Title: Proteome of mouse splenic follicular B cells activated with anti-IgM and IL-4 (rows 1–256 of 8471)

Follicular B cells were sorted from mouse spleens and stimulated in culture for 24 hours with plate-bound anti-IgM, which cross-links the B cell receptor, together with the cytokine IL-4. This activation drives rapid cell growth and remodelling of the protein content as the cells prepare to proliferate. Whole-cell lysates were analysed by label-free data-independent mass spectrometry.

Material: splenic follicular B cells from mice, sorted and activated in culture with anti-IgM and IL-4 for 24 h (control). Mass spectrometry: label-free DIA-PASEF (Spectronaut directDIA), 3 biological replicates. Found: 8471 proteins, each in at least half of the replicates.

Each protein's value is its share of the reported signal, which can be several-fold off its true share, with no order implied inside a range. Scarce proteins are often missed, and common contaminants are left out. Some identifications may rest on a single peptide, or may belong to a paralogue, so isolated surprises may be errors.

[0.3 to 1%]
  Actb
  Atp5f1a
  Atp5f1b
  Cltc
  Coro1a
  Eef2
  Eno1
  Flna
  Gapdh
  Hnrnpm
  Hsp90ab1
  Hspa5
  Hspa8
  Iqgap1
  Lcp1
  Myh9
  Pfn1
  Ppia
  Tuba1b
  Tubb4b

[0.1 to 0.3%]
  Acly
  Aco2
  Actn4
  Actr2
  Actr3
  Ahcy
  Akr1b1
  Aldh2
  Aldoa
  Anxa6
  Arhgdia
  Arpc1b
  Arpc2
  Cad
  Cap1
  Capg
  Capzb
  Cct2
  Cct3
  Cct5
  Cct8
  Cd74
  Cfl1
  Clic1
  Cotl1
  Cse1l
  Csk
  Ddx17
  Ddx21
  Ddx39a
  Ddx39b
  Ddx3x
  Ddx5
  Dhx9
  Dock10
  Dock2
  Dync1h1
  Eef1a1
  Eef1d
  Eef1g
  Eftud2
  Eif3a
  Eif4a1
  Eif4a2
  Eprs1
  Esyt1
  Fasn
  Gdi2
  Gimap4
  Got2
  Gpi
  H1-1
  H1-3
  H1-4
  H1-5
  H2-Ab1
  H2ac4/H2ac6/H2ac7/…
  H2bc7
  H4c1
  Hmgb1
  Hmgb2
  Hnrnpa1
  Hnrnpa2b1
  Hnrnpa3
  Hnrnpd
  Hnrnpf
  Hnrnph1
  Hnrnpk
  Hnrnpl
  Hnrnpu
  Hnrnpul2
  Hsp90aa1
  Hsp90b1
  Hspa1l
  Hspa4
  Hspa9
  Hspd1
  Inpp5d
  Ipo5
  Kpnb1
  Ldha
  Lmnb1
  Lta4h
  Macroh2a1
  Mdh1
  Mdh2
  Msn
  Mtco2
  Mybbp1a
  Myl6
  Ncl
  Nme2
  Nop56
  Nop58
  Npm1
  P4hb
  Pa2g4
  Parp1
  Pcbp1
  Pcbp2
  Pdia3
  Pdia4
  Pgk1
  Pkm
  Plcg2
  Pml
  Ppp2r1a
  Prdx1
  Prpf8
  Psme1
  Psme2
  Ptbp1
  Ptpn6
  Ptprc
  Rac1
  Rack1
  Ran
  Rap1a
  Rcc2
  Rdx
  Rpl30
  Rpl4
  Rpl5
  Rpl6
  Rpl7
  Rpl7a
  Rplp0
  Rps10
  Rps12
  Rps13
  Rps18
  Rps2
  Rps27a
  Rps3
  Rps3a
  Rps4x
  Rps5
  Rps6
  Rps7
  Rps8
  Rpsa
  Samhd1
  Serpinb1a
  Sf3b1
  Sf3b3
  Sfpq
  Slc25a3
  Slc25a4
  Slc25a5
  Snd1
  Snrnp200
  Sptan1
  Stat1
  Stip1
  Swap70
  Tcp1
  Tkt
  Tln1
  Tpi1
  Tpm3
  Trim28
  Tubb5
  U2af2
  Uba1
  Vars1
  Vcp
  Vim
  Wdfy4
  Wdr1
  Ywhab
  Ywhaz

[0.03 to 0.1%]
  Acsf2
  Anp32a
  Apex1
  Arhgdib
  Arpc3
  Atic
  Calr
  Canx
  Capza1
  Cct7
  Copa
  Copb1
  Cs
  Dars1
  Ddb1
  Ezr
  Gart
  Gcn1
  Gpx1
  H2-Aa
  H2-D1
  H2-K1
  Hadha
  Hcfc1
  Hcls1
  Hnrnpab
  Il4i1
  Khsrp
  Lrpprc
  Matr3
  Nap1l1
  Ogdh
  Pabpc1
  Pabpc4
  Pdia6
  Phb1
  Phb2
  Pnp
  Ppp1cc
  Prdx6
  Psap
  Psma6
  Psmd2
  Rab7a
  Rars1
  Rhoa
  Rnh1
  Rpl11
  Rpl13
  Rpl14
  Rpl15
  Rpl24
  Rpl3
  Rplp2
  Rpn2
  Rps14
  Snx2
  Sptbn1
  Sri
  Supt16h
  Tagln2
  Top2b
  Tufm
  Xpo1
  Ywhae

Leukocyte cytoskeletal proteins such as plastin-2 (Lcp1), which is the most abundant, and coronin-1A are prominent, alongside the haematopoietic phosphatases CD45 (Ptprc) and SHP-1 (Ptpn6). The MHC class II invariant chain Cd74 reflects the antigen-presenting role of B cells. ER chaperones (BiP, endoplasmin, PDIA3) and glycolytic enzymes are prominent, consistent with the biosynthetic and metabolic ramp-up of activation.